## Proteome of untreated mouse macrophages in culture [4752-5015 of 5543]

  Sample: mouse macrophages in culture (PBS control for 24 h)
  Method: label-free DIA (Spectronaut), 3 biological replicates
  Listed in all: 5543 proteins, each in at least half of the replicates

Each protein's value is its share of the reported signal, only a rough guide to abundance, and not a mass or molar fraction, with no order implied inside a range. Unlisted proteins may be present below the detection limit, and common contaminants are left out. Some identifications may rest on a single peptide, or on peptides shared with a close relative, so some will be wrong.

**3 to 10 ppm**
  Aagab (Alpha- and gamma-adaptin-binding protein p34) [Q8R2R3]
  Abcd4 (Lysosomal cobalamin transporter ABCD4) [O89016]
  Abhd15 (Protein ABHD15) [Q5F2F2]
  Abhd17b (Alpha/beta hydrolase domain-containing protein 17B) [Q7M759]
  Abitram (Protein Abitram) [Q80ZQ9]
  Acbd6 (Acyl-CoA-binding domain-containing protein 6) [Q9D061]
  Adat2 (tRNA-specific adenosine deaminase 2) [Q6P6J0]
  Adcy9 (Adenylate cyclase type 9) [P51830]
  Aftph (Aftiphilin) [Q80WT5]
  Alas1 (5-aminolevulinate synthase, non-specific, mitochondrial) [Q8VC19]
  Alg10b (Dol-P-Glc:Glc(2)Man(9)GlcNAc(2)-PP-Dol alpha-1,2-glucosyltransferase) [Q3UGP8]
  Alg9 (Alpha-1,2-mannosyltransferase ALG9) [Q8VDI9]
  Ankib1 (Ankyrin repeat and IBR domain-containing protein 1) [Q6ZPS6]
  Ankrd28 (Serine/threonine-protein phosphatase 6 regulatory ankyrin repeat subunit A) [Q505D1]
  Ap4b1 (AP-4 complex subunit beta-1) [Q9WV76]
  Ap4m1 (AP-4 complex subunit mu-1) [Q9JKC7]
  Arfip2 (Arfaptin-2) [Q8K221]
  Arg1 (Arginase-1) [Q61176]
  Arhgap5 (Rho GTPase-activating protein 5) [P97393]
  Arhgef40 (Rho guanine nucleotide exchange factor 40) [Q3UPH7]
  Arl15 (ADP-ribosylation factor-like protein 15) [Q8BGR6]
  Armh3 (Armadillo-like helical domain-containing protein 3) [Q6PD19]
  Asah2 (Neutral ceramidase) [Q9JHE3]
  Atg12 (Ubiquitin-like protein ATG12) [Q9CQY1]
  Atg13 (Autophagy-related protein 13) [Q91YI1]
  Aven (Cell death regulator Aven) [Q9D9K3]
  Bcat1 (Branched-chain-amino-acid aminotransferase, cytosolic) [P24288]
  Bfar (Bifunctional apoptosis regulator) [Q8R079]
  Bltp3b (Bridge-like lipid transfer protein family member 3B) [A2RSJ4]
  Borcs6 (BLOC-1-related complex subunit 6) [Q9D6W8]
  Borcs7 (BLOC-1-related complex subunit 7) [Q9CRC6]
  C1galt1 (Glycoprotein-N-acetylgalactosamine 3-beta-galactosyltransferase 1) [Q9JJ06]
  Capn5 (Calpain-5) [O08688]
  Carnmt1 (Carnosine N-methyltransferase) [Q80UY1]
  Cav2 (Caveolin-2) [Q9WVC3]
  Ccdc86 (Coiled-coil domain-containing protein 86) [Q9JJ89]
  Ccna2 (Cyclin-A2) [P51943]
  Cdc20 (Cell division cycle protein 20 homolog) [Q9JJ66]
  Cdkn1a (Cyclin-dependent kinase inhibitor 1) [P39689]
  Cebpa (CCAAT/enhancer-binding protein alpha) [P53566]
  Cenpc (Centromere protein C) [P49452]
  Cep43 (Centrosomal protein 43) [Q66JX5]
  Cfap20 (Cilia- and flagella-associated protein 20) [Q8BTU1]
  Cgnl1 (Cingulin-like protein 1) [Q6AW69]
  Champ1 (Chromosome alignment-maintaining phosphoprotein 1) [Q8K327]
  Chek1 (Serine/threonine-protein kinase Chk1) [O35280]
  Cib1 (Calcium and integrin-binding protein 1) [Q9Z0F4]
  Cnn3 (Calponin-3) [Q9DAW9]
  Cnrip1 (CB1 cannabinoid receptor-interacting protein 1) [Q5M8N0]
  COA4 (Cytochrome c oxidase assembly factor 4 homolog, mitochondrial) [Q8BT51]
  Cog8 (Conserved oligomeric Golgi complex subunit 8) [Q9JJA2]
  Coil (Coilin) [Q5SU73]
  Col6a2 (Collagen alpha-2(VI) chain) [Q02788]
  Coq9 (Ubiquinone biosynthesis protein COQ9, mitochondrial) [Q8K1Z0]
  Ctif (CBP80/20-dependent translation initiation factor) [Q6PEE2]
  Ctla2a/Ctla2b (Protein CTLA-2-alpha) [P12399]
  Ctnnb1 (Catenin beta-1) [Q02248]
  D8Ertd738e (Leydig cell tumor 10 kDa protein homolog) [Q8R1F0]
  Dap (Death-associated protein 1) [Q91XC8]
  Daxx (Death domain-associated protein 6) [O35613]
  Dcaf5 (DDB1- and CUL4-associated factor 5) [Q80T85]
  Dda1 (DET1- and DDB1-associated protein 1) [Q9D9Z5]
  Ddx55 (ATP-dependent RNA helicase DDX55) [Q6ZPL9]
  Def6 (Differentially expressed in FDCP 6) [Q8C2K1]
  Dmap1 (DNA methyltransferase 1-associated protein 1) [Q9JI44]
  Dnajc24 (DnaJ homolog subfamily C member 24) [Q91ZF0]
  Dnttip1 (Deoxynucleotidyltransferase terminal-interacting protein 1) [Q99LB0]
  Dolk (Dolichol kinase) [Q8R2Y3]
  Dus2 (tRNA-dihydrouridine(20) synthase [NAD(P)+]-like) [Q9D7B1]
  Dusp23 (Dual specificity protein phosphatase 23) [Q6NT99]
  Ecm1 (Extracellular matrix protein 1) [Q61508]
  Eepd1 (Endonuclease/exonuclease/phosphatase family domain-containing protein 1) [Q3TGW2]
  Ehmt2 (Histone-lysine N-methyltransferase EHMT2) [Q9Z148]
  Ell (RNA polymerase II elongation factor ELL) [O08856]
  Entpd5 (Ectonucleoside triphosphate diphosphohydrolase 5) [Q9WUZ9]
  Ep300 (Histone acetyltransferase p300) [B2RWS6]
  Exd2 (Exonuclease 3'-5' domain-containing protein 2) [Q8VEG4]
  Exosc1 (Exosome complex component CSL4) [Q9DAA6]
  Fam168b (Myelin-associated neurite-outgrowth inhibitor) [Q80XQ8]
  Fam32a (Protein FAM32A) [Q9CR80]
  Fbxo28 (F-box only protein 28) [Q8BIG4]
  Fbxw11 (F-box/WD repeat-containing protein 11) [Q5SRY7]
  Fgfr1op2 (FGFR1 oncogene partner 2 homolog) [Q9CRA9]
  Focad (Focadhesin) [A2AKG8]
  Fundc1 (FUN14 domain-containing protein 1) [Q9DB70]
  Furin (Furin) [P23188]
  Gba2 (Non-lysosomal glucosylceramidase) [Q69ZF3]
  Gcfc2 (Intron Large complex component GCFC2) [Q8BKT3]
  Gdpgp1 (GDP-D-glucose phosphorylase 1) [Q3TLS3]
  Get1 (Guided entry of tail-anchored proteins factor 1) [Q8K0D7]
  Gnpnat1 (Glucosamine 6-phosphate N-acetyltransferase) [Q9JK38]
  Gon7 (EKC/KEOPS complex subunit GON7) [P0C8B4]
  Gpalpp1 (GPALPP motifs-containing protein 1) [Q69ZC8]
  Gpn1 (GPN-loop GTPase 1) [Q8VCE2]
  Gpn3 (GPN-loop GTPase 3) [Q9D3W4]
  Grpel2 (GrpE protein homolog 2, mitochondrial) [O88396]
  Gtf2h1 (General transcription factor IIH subunit 1) [Q9DBA9]
  Gtse1 (G2 and S phase-expressed protein 1) [Q8R080]
  Haus3 (HAUS augmin-like complex subunit 3) [Q8QZX2]
  Haus7 (HAUS augmin-like complex subunit 7) [Q8BKT8]
  Hdhd3 (Haloacid dehalogenase-like hydrolase domain-containing protein 3) [Q9CYW4]
  Hif1an (Hypoxia-inducible factor 1-alpha inhibitor) [Q8BLR9]
  Hmga2 (High mobility group protein HMGI-C) [P52927]
  Idua (Alpha-L-iduronidase) [P48441]
  Ifrd1 (Interferon-related developmental regulator 1) [P19182]
  Il6st (Interleukin-6 receptor subunit beta) [Q00560]
  Impact (Protein IMPACT) [O55091]
  Inpp5k (Inositol polyphosphate 5-phosphatase K) [Q8C5L6]
  Iqsec1 (IQ motif and SEC7 domain-containing protein 1) [Q8R0S2]
  Isca1 (Iron-sulfur cluster assembly 1 homolog, mitochondrial) [Q9D924]
  Itm2c (Integral membrane protein 2C) [Q91VK4]
  Itpr1 (Inositol 1,4,5-trisphosphate-gated calcium channel ITPR1) [P11881]
  Kct2 (Keratinocyte-associated transmembrane protein 2) [Q8K201]
  Kifbp (KIF-binding protein) [Q6ZPU9]
  Krtcap2 (Dolichyl-diphosphooligosaccharide--protein glycosyltransferase subunit KCP2) [Q5RL79]
  L2hgdh (L-2-hydroxyglutarate dehydrogenase, mitochondrial) [Q91YP0]
  Lmbrd2 (G-protein coupled receptor-associated protein LMBRD2) [Q8C561]
  Ltv1 (Protein LTV1 homolog) [Q6NSQ7]
  Maged1 (Melanoma-associated antigen D1) [Q9QYH6]
  Map3k7 (Mitogen-activated protein kinase kinase kinase 7) [Q62073]
  Map4k4 (Mitogen-activated protein kinase kinase kinase kinase 4) [P97820]
  Mcat (Malonyl-CoA-acyl carrier protein transacylase, mitochondrial) [Q8R3F5]
  Mecp2 (Methyl-CpG-binding protein 2) [Q9Z2D6]
  Med16 (Mediator of RNA polymerase II transcription subunit 16) [Q6PGF3]
  Med21 (Mediator of RNA polymerase II transcription subunit 21) [Q9CQ39]
  Med25 (Mediator of RNA polymerase II transcription subunit 25) [Q8VCB2]
  Med8 (Mediator of RNA polymerase II transcription subunit 8) [Q9D7W5]
  Mef2a (Myocyte-specific enhancer factor 2A) [Q60929]
  Mettl13 (eEF1A lysine and N-terminal methyltransferase) [Q91YR5]
  Mettl3 (N(6)-adenosine-methyltransferase catalytic subunit METTL3) [Q8C3P7]
  Mettl9 (Protein-L-histidine N-pros-methyltransferase) [Q9EPL4]
  Mgat5 (Alpha-1,6-mannosylglycoprotein 6-beta-N-acetylglucosaminyltransferase A) [Q8R4G6]
  Mgmt (Methylated-DNA--protein-cysteine methyltransferase) [P26187]
  Mib1 (E3 ubiquitin-protein ligase MIB1) [Q80SY4]
  Mier1 (Mesoderm induction early response protein 1) [Q5UAK0]
  Mme (Neprilysin) [Q61391]
  Mon1b (Vacuolar fusion protein MON1 homolog B) [Q8BMQ8]
  Mospd1 (Motile sperm domain-containing protein 1) [Q8VEL0]
  Mrgbp (MRG/MORF4L-binding protein) [Q9DAT2]
  Mrtfb (Myocardin-related transcription factor B) [P59759]
  mt-Nd2 (NADH-ubiquinone oxidoreductase chain 2) [P03893]
  Mtg1 (Mitochondrial ribosome-associated GTPase 1) [Q8R2R6]
  Mtmr14 (Phosphatidylinositol-3,5-bisphosphate 3-phosphatase MTMR14) [Q8VEL2]
  Naa35 (N-alpha-acetyltransferase 35, NatC auxiliary subunit) [Q6PHQ8]
  Naa38 (N-alpha-acetyltransferase 38, NatC auxiliary subunit) [Q9D2U5]
  Ncam1 (Neural cell adhesion molecule 1) [P13595]
  Nip7 (60S ribosome subunit biogenesis protein NIP7 homolog) [Q9CXK8]
  Nmd3 (60S ribosomal export protein NMD3) [Q99L48]
  Nnt (NAD(P) transhydrogenase, mitochondrial) [Q61941]
  Ntan1 (Protein N-terminal asparagine amidohydrolase) [Q64311]
  Nuf2 (Kinetochore protein Nuf2) [Q99P69]
  Osbpl2 (Oxysterol-binding protein-related protein 2) [Q8BX94]
  Pars2 (Probable proline--tRNA ligase, mitochondrial) [Q8CFI5]
  Pcif1 (mRNA (2'-O-methyladenosine-N(6)-)-methyltransferase) [P59114]
  Pde4dip (Myomegalin) [Q80YT7]
  Pdk2 ([Pyruvate dehydrogenase (acetyl-transferring)] kinase isozyme 2, mitochondrial) [Q9JK42]
  Pecr (Peroxisomal trans-2-enoyl-CoA reductase) [Q99MZ7]
  Pelo (Protein pelota homolog) [Q80X73]
  Pet117 (Protein PET117 homolog, mitochondrial) [P0DJF2]
  Pex26 (Peroxisome assembly protein 26) [Q8BGI5]
  Pex6 (Peroxisomal ATPase PEX6) [Q99LC9]
  Pi4k2b (Phosphatidylinositol 4-kinase type 2-beta) [Q8CBQ5]
  Pias1 (E3 SUMO-protein ligase PIAS1) [O88907]
  Plbd1 (Phospholipase B-like 1) [Q8VCI0]
  Plekhg3 (Pleckstrin homology domain-containing family G member 3) [Q4VAC9]
  Pmm1 (Phosphomannomutase 1) [O35621]
  Pnpla7 (Patatin-like phospholipase domain-containing protein 7) [A2AJ88]
  Polr1a (DNA-directed RNA polymerase I subunit RPA1) [O35134]
  Pom121 (Nuclear envelope pore membrane protein POM 121) [Q8K3Z9]
  Pop7 (Ribonuclease P protein subunit p20) [Q9DCH2]
  Ppcdc (Phosphopantothenoylcysteine decarboxylase) [Q8BZB2]
  Ppcs (Phosphopantothenate--cysteine ligase) [Q8VDG5]
  Ppic (Peptidyl-prolyl cis-trans isomerase C) [P30412]
  Ppif (Peptidyl-prolyl cis-trans isomerase F, mitochondrial) [Q99KR7]
  Ppp1r13l (RelA-associated inhibitor) [Q5I1X5]
  Ppp2r2d (Serine/threonine-protein phosphatase 2A 55 kDa regulatory subunit B delta isoform) [Q925E7]
  Prkcb (Protein kinase C beta type) [P68404]
  Prkd3 (Serine/threonine-protein kinase D3) [Q8K1Y2]
  Psd3 (PH and SEC7 domain-containing protein 3) [Q2PFD7]
  Psmd10 (26S proteasome non-ATPase regulatory subunit 10) [Q9Z2X2]
  Psmg3 (Proteasome assembly chaperone 3) [Q9CZH3]
  Ptcd1 (Pentatricopeptide repeat-containing protein 1, mitochondrial) [Q8C2E4]
  Pten (Phosphatidylinositol 3,4,5-trisphosphate 3-phosphatase and dual-specificity protein phosphatase PTEN) [O08586]
  Q5EBG8 (Uncharacterized protein C1orf50 homolog)
  Q8K039 (Uncharacterized protein KIAA1143 homolog)
  R3hcc1l (Coiled-coil domain-containing protein R3HCC1L) [Q8BJM3]
  Rab13 (Ras-related protein Rab-13) [Q9DD03]
  Rabggtb (Geranylgeranyl transferase type-2 subunit beta) [P53612]
  Ralbp1 (RalA-binding protein 1) [Q62172]
  Rasa2 (Ras GTPase-activating protein 2) [P58069]
  Rbl1 (Retinoblastoma-like protein 1) [Q64701]
  Rexo4 (RNA exonuclease 4) [Q6PAQ4]
  Rgl2 (Ral guanine nucleotide dissociation stimulator-like 2) [Q61193]
  Rilpl1 (RILP-like protein 1) [Q9JJC6]
  Rimoc1 (RAB7A-interacting MON1-CCZ1 complex subunit 1) [Q8BR90]
  Rin3 (Ras and Rab interactor 3) [P59729]
  Riox1 (Ribosomal oxygenase 1) [Q9JJF3]
  Rnf130 (E3 ubiquitin-protein ligase RNF130) [Q8VEM1]
  Rnf7 (RING-box protein 2) [Q9WTZ1]
  Rpap1 (RNA polymerase II-associated protein 1) [Q80TE0]
  Rps19bp1 (Active regulator of SIRT1) [Q8C6B9]
  Rsad2 (S-adenosylmethionine-dependent nucleotide dehydratase RSAD2) [Q8CBB9]
  Samd9l (Sterile alpha motif domain-containing protein 9-like) [Q69Z37]
  Sap30 (Histone deacetylase complex subunit SAP30) [O88574]
  Sco1 (Protein SCO1 homolog, mitochondrial) [Q5SUC9]
  Scrn2 (Secernin-2) [Q8VCA8]
  Sde2 (Splicing regulator SDE2) [Q8K1J5]
  Selenos (Selenoprotein S) [Q9BCZ4]
  Sipa1 (Signal-induced proliferation-associated protein 1) [P46062]
  Slc30a1 (Proton-coupled zinc antiporter SLC30A1) [Q60738]
  Smarca2 (SWI/SNF-related matrix-associated actin-dependent regulator of chromatin subfamily A member 2) [Q6DIC0]
  Smg1 (Serine/threonine-protein kinase SMG1) [Q8BKX6]
  Snrnp27 (U4/U6.U5 small nuclear ribonucleoprotein 27 kDa protein) [Q8K194]
  Snx16 (Sorting nexin-16) [Q8C080]
  Sos1 (Son of sevenless homolog 1) [Q62245]
  Sowahc (Ankyrin repeat domain-containing protein SOWAHC) [Q8C0J6]
  Sp3 (Transcription factor Sp3) [O70494]
  Spats2 (Spermatogenesis-associated serine-rich protein 2) [Q8K1N4]
  Ssna1 (Microtubule nucleation factor SSNA1) [Q9JJ94]
  St3gal5 (Lactosylceramide alpha-2,3-sialyltransferase) [O88829]
  Stambpl1 (AMSH-like protease) [Q76N33]
  Stim2 (Stromal interaction molecule 2) [P83093]
  Stx2 (Syntaxin-2) [Q00262]
  Syf2 (Pre-mRNA-splicing factor SYF2) [Q9D198]
  Szrd1 (SUZ RNA-binding domain-containing) [Q6NXN1]
  Tada1 (Transcriptional adapter 1) [Q99LM9]
  Tatdn1 (Deoxyribonuclease TATDN1) [Q6P8M1]
  Tbc1d2 (TBC1 domain family member 2A) [B1AVH7]
  Tdrd7 (Tudor domain-containing protein 7) [Q8K1H1]
  Terf2 (Telomeric repeat-binding factor 2) [O35144]
  Tfe3 (Transcription factor E3) [Q64092]
  Them4 (Acyl-coenzyme A thioesterase THEM4) [Q3UUI3]
  Timmdc1 (Complex I assembly factor TIMMDC1, mitochondrial) [Q8BUY5]
  Tle3 (Transducin-like enhancer protein 3) [Q08122]
  Tlr13 (Toll-like receptor 13) [Q6R5N8]
  Tm7sf2 (Delta(14)-sterol reductase TM7SF2) [Q71KT5]
  Tmem126b (Complex I assembly factor TMEM126B, mitochondrial) [Q9D1R1]
  Tmem259 (Membralin) [Q8CIV2]
  Top3b (DNA topoisomerase 3-beta-1) [Q9Z321]
  Tpk1 (Thiamine pyrophosphokinase 1) [Q9R0M5]
  Tprg1l (Tumor protein p63-regulated gene 1-like protein) [Q9DBS2]
  Traf6 (TNF receptor-associated factor 6) [P70196]
  Traf7 (E3 ubiquitin-protein ligase TRAF7) [Q922B6]
  Trappc10 (Trafficking protein particle complex subunit 10) [Q3TLI0]
  Trip13 (Pachytene checkpoint protein 2 homolog) [Q3UA06]
  Ttc1 (Tetratricopeptide repeat protein 1) [Q91Z38]
  Ttc7b (Tetratricopeptide repeat protein 7B) [E9Q6P5]
  Ttc9c (Tetratricopeptide repeat protein 9C) [Q810A3]
  Ttk (Dual specificity protein kinase TTK) [P35761]
  Tubgcp4 (Gamma-tubulin complex component 4) [Q9D4F8]
  Uap1 (UDP-N-acetylhexosamine pyrophosphorylase) [Q91YN5]
  Ubac2 (Ubiquitin-associated domain-containing protein 2) [Q8R1K1]
  Ubash3b (Ubiquitin-associated and SH3 domain-containing protein B) [Q8BGG7]
  Vav2 (Guanine nucleotide exchange factor VAV2) [Q60992]
  Wdr4 (tRNA (guanine-N(7)-)-methyltransferase non-catalytic subunit WDR4) [Q9EP82]
  Wdr41 (WD repeat-containing protein 41) [Q3UDP0]
  Xiap (E3 ubiquitin-protein ligase XIAP) [Q60989]
  Xrcc1 (DNA repair protein XRCC1) [Q60596]
  Zc3h13 (Zinc finger CCCH domain-containing protein 13) [E9Q784]
  Zfand6 (AN1-type zinc finger protein 6) [Q9DCH6]
  Zfp36l2 (mRNA decay activator protein ZFP36L2) [P23949]
  Zfp91 (E3 ubiquitin-protein ligase ZFP91) [Q62511]
  Znf830 (Zinc finger protein 830) [Q8R1N0]
  Zyg11b (Protein zyg-11 homolog B) [Q3UFS0]